cDNA FLJ75002, highly similar to Homo sapiens, neural cell expressed,developmentally down-regulated gene 1 (A8K1Z3), Homo sapiens

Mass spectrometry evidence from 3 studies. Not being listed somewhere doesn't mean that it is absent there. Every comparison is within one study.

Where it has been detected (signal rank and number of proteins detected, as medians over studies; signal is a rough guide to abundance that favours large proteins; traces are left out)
- blood platelets; no. 2400 of 4100 (1 study)
- T24 cells; no. 3000 of 5700 (1 study)
- AML cells; no. 3900 of 5700 (1 study)